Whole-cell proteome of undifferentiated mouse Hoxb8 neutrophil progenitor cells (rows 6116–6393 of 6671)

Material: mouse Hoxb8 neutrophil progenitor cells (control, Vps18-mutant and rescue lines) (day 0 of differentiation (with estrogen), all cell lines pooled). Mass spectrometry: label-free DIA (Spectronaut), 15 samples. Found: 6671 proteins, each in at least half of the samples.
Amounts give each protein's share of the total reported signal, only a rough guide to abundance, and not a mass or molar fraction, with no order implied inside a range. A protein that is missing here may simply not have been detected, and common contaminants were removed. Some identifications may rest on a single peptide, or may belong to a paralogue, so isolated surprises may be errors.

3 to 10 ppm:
MCG141136, isoform CRA_a (2310061I04Rik) [B8JJ66]; RIKEN cDNA 2700097O09 (2700097O09Rik) [Q6PGK3]; ATP-dependent translocase ABCB1 (Abcb1b) [P06795]; Protein ABHD15 (Abhd15) [Q5F2F2]; Prostatic acid phosphatase (Acp3) [Q8CE08]; Adiponectin receptor protein 2 (Adipor2) [Q8BQS5]; Activity-dependent neuroprotector homeobox protein 2 (Adnp2) [Q8CHC8]; Zinc finger protein AEBP2 (Aebp2) [Q9Z248]; Angiogenic factor with G patch and FHA domains 1 (Aggf1) [Q7TN31]; Amylo-1,6-glucosidase, 4-alpha-glucanotransferase (Agl) [F8VPN4].
Axin interactor, dorsalization-associated protein (Aida) [Q8C4Q6]; LIM domain-containing protein ajuba (Ajuba) [Q91XC0]; Protein angel homolog 2 (Angel2) [Q8K1C0]; AP-4 complex subunit epsilon-1 (Ap4e1) [Q80V94]; DCC-interacting protein 13-beta (Appl2) [Q8K3G9]; AT-rich interactive domain-containing protein 4B (Arid4b) [A2CG63]; Putative Polycomb group protein ASXL2 (Asxl2) [Q8BZ32]; Autophagy-related protein 101 (Atg101) [Q9D8Z6]; Phospholipid-transporting ATPase IH (Atp11a) [P98197]; Polyamine-transporting ATPase 13A2 (Atp13a2) [Q9CTG6].
Sodium/potassium-transporting ATPase subunit alpha-4 (Atp1a4) [Q9WV27]; Probable phospholipid-transporting ATPase IIB (Atp9b) [P98195]; Serine/threonine-protein kinase ATR (Atr) [A0A1L1SSL9]; Attractin-like protein 1 (Atrnl1) [Q6A051]; UDP-GlcNAc:betaGal beta-1,3-N-acetylglucosaminyltransferase 8 (B3gnt8) [Q8R3I9]; B9 domain-containing protein 2 (B9d2) [Q3UK10]; Protein BANP (Banp) [Q8VBU8]; BBSome-interacting protein 1 (Bbip1) [J3QMK2]; RecQ-like DNA helicase BLM (Blm) [O88700]; Cytoplasmic tyrosine-protein kinase BMX (Bmx) [P97504].
Transcription factor IIIB 90 kDa subunit (Brf1) [Q8CFK2]; Phospholipid transfer protein C2CD2L (C2cd2l) [Q80X80]; C5a anaphylatoxin chemotactic receptor 1 (C5ar1) [P30993]; Calcium/calmodulin-dependent protein kinase type 1D (Camk1d) [Q8BW96]; Calcium/calmodulin-dependent protein kinase type II subunit delta (Camk2d) [Q6PHZ2]; Chromobox protein homolog 2 (Cbx2) [P30658]; Coiled-coil and C2 domain-containing protein 1A (Cc2d1a) [Q8K1A6]; Coiled-coil domain-containing protein 167 (Ccdc167) [Q9D162]; Cell surface glycoprotein CD200 receptor 2 (Cd200r1l/Cd200r5/Cd200r1) [Q6XJV6]; Early activation antigen CD69 (Cd69) [P37217].
SLAM family member 5 (Cd84) [Q18PI6]; Serine/threonine-protein kinase MRCK beta (Cdc42bpb) [Q7TT50]; Serine/threonine-protein kinase MRCK gamma (Cdc42bpg) [Q80UW5]; Threonylcarbamoyladenosine tRNA methylthiotransferase (Cdkal1) [Q91WE6]; Tumor suppressor ARF (Cdkn2a) [Q64364]; Major centromere autoantigen B (Cenpb) [P27790]; Centrosomal protein of 135 kDa (Cep135) [Q6P5D4]; Centrosomal protein of 68 kDa (Cep68) [Q8C0D9]; Ceramide kinase (Cerk) [Q8K4Q7]; H(+)/Cl(-) exchange transporter 6 (Clcn6) [O35454].
C-type lectin domain family 11 member A (Clec11a) [O88200]; Centrobin (Cntrob) [Q8CB62]; Atypical kinase COQ8A, mitochondrial (Coq8a) [Q60936]; Carboxypeptidase A1 (Cpa1) [Q7TPZ8]; CREB-regulated transcription coactivator 3 (Crtc3) [Q91X84]; Cysteine sulfinic acid decarboxylase (Csad) [Q9DBE0]; Granulocyte colony-stimulating factor receptor (Csf3r) [P40223]; Ubiquitin carboxyl-terminal hydrolase CYLD (Cyld) [Q80TQ2]; Cytochrome P450 CYP4F16 (Cyp4f16) [Q99N17]; Phospholipase DDHD1 (Ddhd1) [Q80YA3].
DEAD (Asp-Glu-Ala-Asp) box polypeptide 19b (Ddx19b) [Q8BZY3]; GATOR1 complex protein DEPDC5 (Depdc5) [P61460]; Short-chain dehydrogenase/reductase 3 (Dhrs3) [O88876]; DIS3-like exonuclease 1 (Dis3l) [Q8C0S1]; DnaJ homolog subfamily C member 16 (Dnajc16) [Q80TN4]; Dynamin-binding protein (Dnmbp) [Q6TXD4]; Histone-lysine N-methyltransferase, H3 lysine-79 specific (Dot1l) [Q6XZL8]; Denticleless protein homolog (Dtl) [Q3TLR7]; E2F-associated phosphoprotein (Eapp) [Q5BU09]; Erythroid differentiation-related factor 1 (Edrf1) [Q6GQV7].
Protein-lysine N-methyltransferase EEF2KMT (Eef2kmt) [Q3UZW7]; RNA polymerase II elongation factor ELL (Ell) [O08856]; Very long chain fatty acid elongase 5 (Elovl5) [Q8BHI7]; BRCA2-interacting transcriptional repressor EMSY (Emsy) [Q8BMB0]; Ectonucleoside triphosphate diphosphohydrolase 5 (Entpd5) [Q9WUZ9]; Ectopic P granules protein 5 homolog (Epg5) [Q80TA9]; N-acetyltransferase ESCO2 (Esco2) [Q8CIB9]; ETS translocation variant 3 (Etv3) [Q8R4Z4]; Exocyst complex component 3-like 2 (Exoc3l2) [D3YUP5]; Membrane protein FAM174A (Fam174a) [Q9D3L0].
Protein FAM234A (Fam234a) [Q8C0Z1]; Protein FAM83D (Fam83d) [Q9D7I8]; Fanconi anemia group A protein homolog (Fanca) [Q9JL70]; F-box only protein 30 (Fbxo30) [Q8BJL1]; F-BAR domain only protein 2 (Fcho2) [Q3UQN2]; Protein fem-1 homolog B (Fem1b) [Q9Z2G0]; Peptidyl-prolyl cis-trans isomerase FKBP1B (Fkbp1b) [Q9Z2I2]; Folliculin (Flcn) [Q8QZS3]; Fibromodulin (Fmod) [P50608]; Forkhead box protein K2 (Foxk2) [Q3UCQ1].
Intron Large complex component GCFC2 (Gcfc2) [Q8BKT3]; Ganglioside-induced differentiation-associated protein 2 (Gdap2) [Q9DBL2]; Geranylgeranyl pyrophosphate synthase (Ggps1) [Q9WTN0]; Guanine nucleotide-binding protein G(I)/G(S)/G(O) subunit gamma-10 (Gng10) [Q9CXP8]; Glycerol-3-phosphate acyltransferase 4 (Gpat4) [Q8K2C8]; Gephyrin (Gphn) [Q8BUV3]; Glutathione S-transferase C-terminal domain-containing protein (Gstcd) [Q5RL51]; General transcription factor 3C polypeptide 6 (Gtf3c6) [Q9D8P7]; Haloacid dehalogenase-like hydrolase domain-containing 5 (Hdhd5) [Q91WM2]; HEAT repeat-containing protein 5A (Heatr5a) [Q5PRF0].
HECT and RLD domain-containing E3 ubiquitin protein ligase family member 1 (Herc1) [E9PZP8]; Hereditary hemochromatosis protein homolog (Hfe) [P70387]; Huntingtin-interacting protein 1 (Hip1) [Q8VD75]; Heme oxygenase 1 (Hmox1) [P14901]; Inhibitor of Bruton tyrosine kinase (Ibtk) [Q6ZPR6]; Little elongation complex subunit 1 (Ice1) [E9Q286]; Interleukin 1 family, member 9 (Il1f9) [Q3U0P4]; Inhibitor of growth protein 4 (Ing4) [Q8C0D7]; Phosphatidylinositol 4,5-bisphosphate 5-phosphatase A (Inpp5j) [P59644]; Phosphatidylinositol 3,4,5-trisphosphate 5-phosphatase 2 (Inppl1) [Q6P549].
Integrin alpha-9 (Itga9) [B8JK39]; Kelch repeat and BTB (POZ) domain-containing 7 (Kbtbd7) [G5E8C2]; Inward rectifier potassium channel 2 (Kcnj2) [P35561]; Potassium channel tetramerisation domain-containing 17 (Kctd17) [E0CYQ0]; Lysine-specific demethylase 4C (Kdm4c) [Q8VCD7]; Lysine-specific demethylase 5B (Kdm5b) [Q80Y84]; Kinesin-like protein KIF14 (Kif14) [L0N7N1]; Kinesin-like protein KIF18B (Kif18b) [Q6PFD6]; Kelch domain-containing protein 2 (Klhdc2) [Q4G5Y1]; Histone-lysine N-methyltransferase 2A (Kmt2a) [P55200].
Kinase suppressor of Ras 1 (Ksr1) [Q61097]; tRNA wybutosine-synthesizing protein 4 (Lcmt2) [Q8BYR1]; Serine/threonine-protein kinase LMTK2 (Lmtk2) [Q3TYD6]; Phosphatidate phosphatase LPIN2 (Lpin2) [Q99PI5]; Low-density lipoprotein receptor-related protein 6 (Lrp6) [O88572]; Volume-regulated anion channel subunit LRRC8A (Lrrc8a) [Q80WG5]; T-lymphocyte surface antigen Ly-9 (Ly9) [Q01965]; Protein MANBAL (Manbal) [Q9D8X0]; Mitogen-activated protein kinase kinase kinase kinase 5 (Map4k5) [Q8BPM2]; Microtubule-associated protein 6 (Map6) [Q7TSJ2].
Ensconsin (Map7) [O88735]; Target of rapamycin complex 2 subunit MAPKAP1 (Mapkap1) [Q8BKH7]; Hepatocyte growth factor receptor (Met) [P16056]; Probable methyltransferase-like protein 25 (Mettl25) [Q6NXH8]; Hippocampus abundant transcript-like protein 1 (Mfsd14b) [Q8CIA9]; Molybdate-anion transporter (Mfsd5) [Q921Y4]; Alpha-1,6-mannosylglycoprotein 6-beta-N-acetylglucosaminyltransferase A (Mgat5) [Q8R4G6]; Methylated-DNA--protein-cysteine methyltransferase (Mgmt) [P26187]; Microsomal glutathione S-transferase 2 (Mgst2) [A2RST1]; MICAL-like protein 1 (Micall1) [Q8BGT6].
MLX-interacting protein (Mlxip) [Q2VPU4]; Malonyl-CoA decarboxylase, mitochondrial (Mlycd) [Q99J39]; Mdm2-binding protein (Mtbp) [Q8BJS8]; Transcription termination factor 2, mitochondrial (Mterf2) [Q8BKY8]; GTP binding protein 5, isoform CRA_a (Mtg2) [A2AFK4]; Myotubularin (Mtm1) [Q9Z2C5]; Phosphatidylinositol-3,5-bisphosphate 3-phosphatase MTMR6 (Mtmr6) [Q8VE11]; Microtubule-associated tumor suppressor 1 homolog (Mtus1) [Q5HZI1]; Structure-specific endonuclease subunit MUS81 (Mus81) [Q91ZJ0]; Myeloid-associated differentiation marker (Myadm) [O35682].
Myosin XVB (Myo15b) [A0A1Y7VNG3]; Nuclear receptor coactivator 7 (Ncoa7) [Q6DFV7]; Bifunctional heparan sulfate N-deacetylase/N-sulfotransferase 1 (Ndst1) [Q3UHN9]; Nuclear factor of activated T-cells, cytoplasmic 1 (Nfatc1) [O88942]; NF-kappa-B inhibitor beta (Nfkbib) [Q60778]; Nuclear transcription factor Y subunit alpha (Nfya) [P23708]; Peptide-N(4)-(N-acetyl-beta-glucosaminyl)asparagine amidase (Ngly1) [Q9JI78]; Nicotinamide/nicotinic acid mononucleotide adenylyltransferase 3 (Nmnat3) [Q99JR6]; Neurogenic locus notch homolog protein 1 (Notch1) [Q01705]; Pro-neuregulin-1, membrane-bound isoform (Nrg1) [Q6DR98].
Histone-lysine N-methyltransferase, H3 lysine-36 specific (Nsd1) [O88491]; Histone-lysine N-methyltransferase NSD3 (Nsd3) [Q6P2L6]; 5'-nucleotidase domain-containing protein 3 (Nt5dc3) [Q3UHB1]; Diphosphoinositol polyphosphate phosphohydrolase 1 (Nudt3) [Q9JI46]; Metalloendopeptidase OMA1, mitochondrial (Oma1) [Q9D8H7]; ORM1-like protein 1 (Ormdl1) [Q921I0]; Oxysterol-binding protein-related protein 1 (Osbpl1a) [Q91XL9]; 4'-phosphopantetheine phosphatase (Pank4) [Q80YV4]; Pannexin-1 (Panx1) [Q9JIP4]; Protein mono-ADP-ribosyltransferase PARP4 (Parp4) [E9PYK3].
Alpha-parvin (Parva/Parvb) [Q9EPC1]; Peroxisomal trans-2-enoyl-CoA reductase (Pecr) [Q99MZ7]; Peroxisome assembly protein 26 (Pex26) [Q8BGI5]; Progesterone immunomodulatory-binding factor 1 (Pibf1) [E9Q6K3]; PRKCA-binding protein (Pick1) [Q62083]; Paired immunoglobulin-like type 2 receptor beta-2 (Pilrb2) [Q2YFS1]; Perilipin-2 (Plin2) [P43883]; Plexin-C1 (Plxnc1) [Q9QZC2]; PMS1 homolog 1, mismatch repair system component (Pms1) [Q8K119]; Protein O-mannosyl-transferase 2 (Pomt2) [Q8BGQ4].
Protection of telomeres protein 1 (Pot1) [Q91WC1]; Proteoglycan 3 (Prg3) [Q9JL95]; 5'-AMP-activated protein kinase subunit gamma-2 (Prkag2) [Q91WG5]; Prominin-1 (Prom1) [O54990]; Protein prune homolog 2 (Prune2) [Q52KR3]; Receptor-type tyrosine-protein phosphatase eta (Ptprj) [Q64455]; Glutamine and serine-rich protein 1 (Qser1) [A0A338P6K9]; Sulfhydryl oxidase 1 (Qsox1) [Q8BND5]; R3H domain-containing protein 2 (R3hdm2) [Q80TM6]; R3H domain-containing protein 4 (R3hdm4) [Q4VBF2].
Cell cycle checkpoint protein RAD17 (Rad17) [Q6NXW6]; DNA repair protein RAD51 homolog 3 (Rad51c) [Q924H5]; Retinoblastoma-associated protein (Rb1) [P13405]; RNA-binding protein 41 (Rbm41) [Q8JZV4]; RNA-binding motif protein, X-linked 2 (Rbmx2) [Q8R0F5]; REST corepressor 2 (Rcor2) [Q8C796]; Tumor necrosis factor receptor superfamily member 19L (Relt) [Q8BX43]; DNA-binding protein Rfx5 (Rfx5) [Q9JL61]; RAB7A-interacting MON1-CCZ1 complex subunit 1 (Rimoc1) [Q8BR90]; E3 ubiquitin-protein ligase RNF168 (Rnf168) [Q80XJ2].
E3 ubiquitin-protein ligase RNF187 (Rnf187) [Q8BFX1]; RNA-binding protein Ro60 (RO60) [O08848]; RUN domain-containing protein 3B (Rundc3b) [Q6PDC0]; Runt-related transcription factor 3 (Runx3) [Q64131]; Sestrin-2 (Sesn2) [P58043]; SH2 domain-containing protein 5 (Sh2d5) [Q8JZW5]; SH3 domain-binding protein 5-like (Sh3bp5l) [Q99LH9]; Endophilin-B1 (Sh3glb1) [Q9JK48]; SHC SH2 domain-binding protein 1 (Shcbp1) [Q9Z179]; Serine/threonine-protein kinase SIK2 (Sik2) [Q8CFH6].
Signal-induced proliferation-associated 1-like protein 3 (Sipa1l3) [G3X9J0]; Sialin (Slc17a5) [Q8BN82]; Neutral amino acid transporter A (Slc1a4) [O35874]; Solute carrier family 35 member C2 (Slc35c2) [Q8VCX2]; Choline transporter-like protein 1 (Slc44a1) [Q6X893]; Schlafen family member 5 (Slfn5) [Q8CBA2]; Protein SLX4IP (Slx4ip) [Q9D7Y9]; Guanine nucleotide exchange protein SMCR8 (Smcr8) [Q3UMB5]; Nonsense-mediated mRNA decay factor SMG9 (Smg9) [Q9DB90]; Sorting nexin-15 (Snx15) [Q91WE1].
Sorting nexin-24 (Snx24) [Q9CRB0]; Spermatogenesis-associated serine-rich protein 2 (Spats2) [Q8K1N4]; Sulfide:quinone oxidoreductase, mitochondrial (Sqor) [Q9R112]; StAR-related lipid transfer protein 3 (Stard3) [Q61542]; StAR-related lipid transfer protein 5 (Stard5) [Q9EPQ7]; Serine/threonine-protein kinase 16 (Stk16) [O88697]; Nesprin-1 (Syne1) [Q6ZWR6]; TATA box-binding protein-associated factor RNA polymerase I subunit C (Taf1c) [Q6PDZ2]; Protein TASOR (Tasor) [Q69ZR9]; Protein TASOR 2 (Tasor2) [Q5DTT3].
TatD DNase domain-containing 2 (Tatdn2) [B7ZNL9]; TBC1 domain family member 31 (Tbc1d31) [Q6NXY1]; Thromboxane-A synthase (Tbxas1) [P36423]; Alpha-globin transcription factor CP2 (Tfcp2) [Q9ERA0]; Transferrin receptor protein 2 (Tfr2) [Q9JKX3]; Protein-glutamine gamma-glutamyltransferase 2 (Tgm2) [P21981]; 52 kDa repressor of the inhibitor of the protein kinase (Thap12) [Q9CUX1]; Peroxynitrite isomerase THAP4 (Thap4) [Q6P3Z3]; Protein THEM6 (Them6) [Q80ZW2]; Tight junction protein 2 (Tjp2) [Q9Z0U1].
Thymidine kinase, cytosolic (Tk1) [P04184]; Serine/threonine-protein kinase tousled-like 1 (Tlk1) [Q8C0V0]; Delta(14)-sterol reductase TM7SF2 (Tm7sf2) [Q71KT5]; Transmembrane protein 176A (Tmem176a) [Q9DCS1]; Transmembrane protein 201 (Tmem201) [A2A8U2]; Transmembrane protein 237 (Tmem237) [Q3V0J1]; Transmembrane protein 69 (Tmem69) [Q3KQJ0]; Transmembrane protein 94 (Tmem94) [Q7TSH8]; Tumor necrosis factor receptor superfamily member 1B (Tnfrsf1b) [P25119]; Tubulin polyglutamylase complex subunit 1 (Tpgs1) [Q99MS8].
E3 ubiquitin-protein ligase TRIM37 (Trim37) [Q6PCX9]; Triple functional domain protein (Trio) [Q0KL02]; E3 ubiquitin-protein ligase TTC3 (Ttc3) [O88196]; Gamma-tubulin complex component 5 (Tubgcp5) [Q8BKN5]; Twinkle mtDNA helicase (Twnk) [Q8CIW5]; Serine/threonine-protein kinase ULK1 (Ulk1) [O70405]; Up-regulator of cell proliferation (Urgcp) [Q5NCI0]; U6 snRNA phosphodiesterase 1 (Usb1) [Q91W78]; Vacuolar protein sorting-associated protein 37B (Vps37b) [Q8R0J7]; WD repeat and FYVE domain-containing protein 3 (Wdfy3) [Q6VNB8].
GATOR2 complex protein WDR24 (Wdr24) [Q8CFJ9]; WD repeat domain phosphoinositide-interacting protein 3 (Wdr45b) [Q9CR39]; Winged helix repair factor 1 (Whr1) [Q9JHN8]; Endoribonuclease YbeY (Ybey) [Q8CAV0]; YEATS domain-containing protein 2 (Yeats2) [Q3TUF7]; Zinc finger and BTB domain-containing protein 11 (Zbtb11) [G5E8B9]; Zinc finger and BTB domain-containing 21 (Zbtb21) [E9Q3R9]; Transcriptional regulator Kaiso (Zbtb33) [Q8BN78]; Zinc finger CCHC domain-containing protein 17 (Zcchc17) [Q9ESX4]; Zinc finger, C3H1-type-containing (Zfc3h1) [B2RT41].
Zinc finger protein 62 (Zfp62) [Q8C827]; Zinc finger FYVE domain-containing protein 1 (Zfyve1) [Q810J8]; Zinc finger FYVE domain-containing protein 26 (Zfyve26) [Q5DU37]; Zinc finger, MYM domain-containing 1 (Zmym1) [A2A7T8]; Zinc finger protein 280D (Znf280d) [Q68FE8]; Zinc finger protein 445 (Znf445) [Q8R2V3]; DNA annealing helicase and endonuclease ZRANB3 (Zranb3) [Q6NZP1]; Zinc finger SWIM domain-containing protein 8 (Zswim8) [Q3UHH1].